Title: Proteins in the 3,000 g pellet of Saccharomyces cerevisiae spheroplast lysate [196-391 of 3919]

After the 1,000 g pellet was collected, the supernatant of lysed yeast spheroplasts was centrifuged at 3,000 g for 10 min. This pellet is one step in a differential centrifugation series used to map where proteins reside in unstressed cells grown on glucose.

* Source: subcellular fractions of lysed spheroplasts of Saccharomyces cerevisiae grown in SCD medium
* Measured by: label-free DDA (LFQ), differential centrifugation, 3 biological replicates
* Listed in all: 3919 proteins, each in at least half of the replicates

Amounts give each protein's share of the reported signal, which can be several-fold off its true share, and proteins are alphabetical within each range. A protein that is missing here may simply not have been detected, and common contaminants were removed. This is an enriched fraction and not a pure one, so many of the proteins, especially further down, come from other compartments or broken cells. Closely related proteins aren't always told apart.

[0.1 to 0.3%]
APE3 (Aminopeptidase Y); ATP17 (ATP synthase subunit f, mitochondrial); COR1 (Cytochrome b-c1 complex subunit 1, mitochondrial); COX2 (Cytochrome c oxidase subunit 2); COX6 (Cytochrome c oxidase subunit 6, mitochondrial); CPR1 (Peptidyl-prolyl cis-trans isomerase); CYC1 (Cytochrome c isoform 1); EGD2 (Nascent polypeptide-associated complex subunit alpha); ERG9 (Squalene synthase ERG9); GPP1 (Glycerol-1-phosphate phosphohydrolase 1); MFT1 (THO complex subunit MFT1); MGE1 (GrpE protein homolog, mitochondrial); RHO1 (GTP-binding protein RHO1); RPL6A (Large ribosomal subunit protein eL6A); SUB2 (ATP-dependent RNA helicase SUB2); TIM11 (ATP synthase subunit e, mitochondrial); YOP1 (Protein YOP1).

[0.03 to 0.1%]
ABP1 (Actin-binding protein); ACC1 (Acetyl-CoA carboxylase); ACO2 (Homocitrate dehydratase, mitochondrial); ADO1 (Adenosine kinase); AIM23 (Altered inheritance of mitochondria protein 23, mitochondrial); AIM45 (Probable electron transfer flavoprotein subunit alpha, mitochondrial); ALD6 (Magnesium-activated aldehyde dehydrogenase, cytosolic); ALO1 (D-arabinono-1,4-lactone oxidase); ARG1 (Argininosuccinate synthase); ARG7 (Arginine biosynthesis bifunctional protein ArgJ, mitochondrial); ARP3 (Actin-related protein 3); ATP15 (ATP synthase subunit epsilon, mitochondrial); ATP20 (ATP synthase subunit g, mitochondrial); BFR1 (Nuclear segregation protein BFR1); CBF5 (H/ACA ribonucleoprotein complex subunit CBF5); CBR1 (NADH-cytochrome b5 reductase 1); CCP1 (Cytochrome c peroxidase, mitochondrial); CDC33 (Eukaryotic translation initiation factor 4E); CDC42 (Cell division control protein 42).
CIR1 (Probable electron transfer flavoprotein subunit beta); COX12 (Cytochrome c oxidase subunit 12, mitochondrial); CPR5 (Peptidyl-prolyl cis-trans isomerase D); CRN1 (Coronin-like protein); CYB5 (Cytochrome b5); CYT1 (Cytochrome c1, heme protein, mitochondrial); DED1 (ATP-dependent RNA helicase DED1); DFM1 (DER1-like family member protein 1); DLD1 (D-lactate dehydrogenase [cytochrome] 1, mitochondrial); DLD2 (D-2-hydroxyglutarate--pyruvate transhydrogenase DLD2); ECM33 (Cell wall protein ECM33); EGD1 (Nascent polypeptide-associated complex subunit beta-1); EHT1 (Medium-chain fatty acid ethyl ester synthase/esterase 2); ELO2 (Fatty acid elongase 2); ELO3 (Fatty acid elongase 3); EMP24 (Endosomal protein P24B); ERG1 (Squalene epoxidase ERG1); ERG25 (C-4 methylsterol oxidase ERG25); ERG26 (Sterol-4-alpha-carboxylate 3-dehydrogenase ERG26, decarboxylating).
ERG3 (Delta(7)-sterol 5(6)-desaturase ERG3); ERG4 (Delta(24(24(1)))-sterol reductase ERG4); ERP1 (Protein ERP1); ERV25 (Endoplasmic reticulum vesicle protein 25); EXP1 (ER export of PMA1 protein 1); FAA1 (Long-chain-fatty-acid--CoA ligase 1); FAS1 (Fatty acid synthase subunit beta); FKS1 (1,3-beta-glucan synthase component FKS1); FPR2 (Peptidyl-prolyl cis-trans isomerase FPR2); FSF1 (Sideroflexin FSF1); FUR1 (Uracil phosphoribosyltransferase); GAR1 (H/ACA ribonucleoprotein complex subunit GAR1); GCV2 (Glycine dehydrogenase (decarboxylating), mitochondrial); GCV3 (Glycine cleavage system H protein, mitochondrial); GET3 (ATPase GET3); GND1 (6-phosphogluconate dehydrogenase, decarboxylating 1); GRX5 (Monothiol glutaredoxin-5, mitochondrial); GSF2 (Glucose-signaling factor 2); GSP1 (GTP-binding nuclear protein GSP1/CNR1).
GUS1 (Glutamate--tRNA ligase, cytoplasmic); HEM15 (Ferrochelatase, mitochondrial); HHT1 (Histone H3); HMG1 (3-hydroxy-3-methylglutaryl-coenzyme A reductase 1); HMO1 (High mobility group protein 1); HOM2 (Aspartate-semialdehyde dehydrogenase); HOM6 (Homoserine dehydrogenase); HSP78 (Heat shock protein 78, mitochondrial); HXK2 (Hexokinase-2); HXT3 (Low-affinity glucose transporter HXT3); IFA38 (Very-long-chain 3-oxoacyl-CoA reductase); IMD4 (Inosine-5'-monophosphate dehydrogenase 4); INH1 (F(1)-ATPase inhibitor IF(1), mitochondrial); IPP1 (Inorganic pyrophosphatase); KGD1 (2-oxoglutarate dehydrogenase, mitochondrial); KGD2 (Dihydrolipoyllysine-residue succinyltransferase component of 2-oxoglutarate dehydrogenase complex, mitochondrial); KRS1 (Lysine--tRNA ligase, cytoplasmic); LCB1 (Serine palmitoyltransferase 1); LSC1 (Succinate--CoA ligase [ADP-forming] subunit alpha, mitochondrial).
LSC2 (Succinate--CoA ligase [ADP-forming] subunit beta, mitochondrial); LSP1 (Sphingolipid long chain base-responsive protein LSP1); LYS4 (Homoaconitase, mitochondrial); MAM33 (Mitochondrial acidic protein MAM33); MBF1 (Multiprotein-bridging factor 1); MCR1 (NADH-cytochrome b5 reductase 2); MET6 (5-methyltetrahydropteroyltriglutamate--homocysteine methyltransferase); MNP1 (Large ribosomal subunit protein bL12m); MRF1 (Peptide chain release factor 1, mitochondrial); MRT4 (Ribosome assembly factor MRT4); MSS116 (ATP-dependent RNA helicase MSS116, mitochondrial); NCL1 (Multisite-specific tRNA:(cytosine-C(5))-methyltransferase); NCP1 (NADPH--cytochrome P450 reductase); NFS1 (Cysteine desulfurase, mitochondrial); NOP1 (rRNA 2'-O-methyltransferase fibrillarin); NOP56 (Nucleolar protein 56); NOP58 (Nucleolar protein 58); NPL3 (Serine/arginine (SR)-type shuttling mRNA binding protein NPL3); NSP1 (Nucleoporin NSP1).
NSR1 (Nuclear localization sequence-binding protein); OAC1 (Mitochondrial oxaloacetate transport protein); ODC2 (Mitochondrial 2-oxodicarboxylate carrier 2); OLA1 (Obg-like ATPase 1); OLE1 (Acyl-CoA desaturase 1); OST1 (Dolichyl-diphosphooligosaccharide--protein glycosyltransferase subunit 1); PDX1 (Pyruvate dehydrogenase complex protein X component, mitochondrial); PEP4 (Saccharopepsin); PET10 (Protein PET10); PGA2 (Processing of GAS1 and ALP protein 2); PHB1 (Prohibitin-1); PHB2 (Prohibitin-2); PMT1 (Dolichyl-phosphate-mannose--protein mannosyltransferase 1); PMT2 (Dolichyl-phosphate-mannose--protein mannosyltransferase 2); PMT4 (Dolichyl-phosphate-mannose--protein mannosyltransferase 4); PSA1 (Mannose-1-phosphate guanyltransferase); PST2 (Protoplast secreted protein 2); PUT2 (Delta-1-pyrroline-5-carboxylate dehydrogenase, mitochondrial); QCR10 (Cytochrome b-c1 complex subunit 10, mitochondrial).
RBG1 (Ribosome-interacting GTPase 1); RCF2 (Respiratory supercomplex factor 2, mitochondrial); RDL2 (Thiosulfate sulfurtransferase RDL2, mitochondrial); REE1 (Regulation of enolase protein 1); RFT1 (Man(5)GlcNAc(2)-PP-dolichol translocation protein RFT1); RNQ1 ([PIN+] prion protein RNQ1); RPL16A (Large ribosomal subunit protein uL13A); RPL21B (Large ribosomal subunit protein eL21B); RPL24A (Large ribosomal subunit protein eL24A); RPL24B (Large ribosomal subunit protein eL24B); RPL29 (Large ribosomal subunit protein eL29); RPL33B (Large ribosomal subunit protein eL33B); RPL37A (Large ribosomal subunit protein eL37A); RPL43B/RPL43A (Large ribosomal subunit protein eL43B); RPL4B (Large ribosomal subunit protein uL4B); RPN6 (26S proteasome regulatory subunit RPN6); RPO41 (DNA-directed RNA polymerase, mitochondrial); RPP1B (Large ribosomal subunit protein P1B); RPS0A (Small ribosomal subunit protein uS2A).
RPS29A (Small ribosomal subunit protein uS14A); RPS7B (Small ribosomal subunit protein eS7B); SAC1 (Phosphatidylinositol-3-phosphatase SAC1); SAM2 (S-adenosylmethionine synthase 2); SBH2 (Protein transport protein SBH2); SCM4 (Protein SCM4); SCP160 (Protein SCP160); SDH1 (Succinate dehydrogenase [ubiquinone] flavoprotein subunit, mitochondrial); SEC4 (Ras-related protein SEC4); SEC63 (Protein translocation protein SEC63); SEC72 (Translocation protein SEC72); SHM2 (Serine hydroxymethyltransferase, cytosolic); SNU13 (13 kDa ribonucleoprotein-associated protein); SOD1 (Superoxide dismutase [Cu-Zn]); SOD2 (Superoxide dismutase [Mn], mitochondrial); SPF1 (Endoplasmic reticulum transmembrane helix translocase); SRO9 (RNA-binding protein SRO9); SSA1 (Heat shock protein SSA1); SSB2 (Ribosome-associated molecular chaperone SSB2).
SSE1 (Heat shock protein homolog SSE1); SSH1 (Sec sixty-one protein homolog); SSM4 (ERAD-associated E3 ubiquitin-protein ligase DOA10); SSN3 (Meiotic mRNA stability protein kinase SSN3); SSO2 (Protein SSO2); SSZ1 (Ribosome-associated complex subunit SSZ1); STE24 (CAAX prenyl protease 1); SUA5 (Threonylcarbamoyl-AMP synthase); SUP35 (Eukaryotic peptide chain release factor GTP-binding subunit); TIF3 (Eukaryotic translation initiation factor 4B); TIM10 (Mitochondrial import inner membrane translocase subunit TIM10); TIM44 (Mitochondrial import inner membrane translocase subunit TIM44); TIM50 (Mitochondrial import inner membrane translocase subunit TIM50); TKL1 (Transketolase 1); TOM5 (Mitochondrial import receptor subunit TOM5); TSA1 (Peroxiredoxin TSA1); VAC8 (Vacuolar protein 8); VMA2 (V-type proton ATPase subunit B); VMA6 (V-type proton ATPase subunit d).
WBP1 (Dolichyl-diphosphooligosaccharide--protein glycosyltransferase subunit WBP1); YCP4 (Flavoprotein-like protein YCP4); YLH47 (LETM1 domain-containing protein YLH47, mitochondrial); YNR021W (UPF0674 endoplasmic reticulum membrane protein YNR021W); YPR010C-A (UPF0495 protein YPR010C-A); YPT1 (GTP-binding protein YPT1); YPT32 (GTP-binding protein YPT32/YPT11); YPT7 (Ypt/Rab-type GTPase YPT7).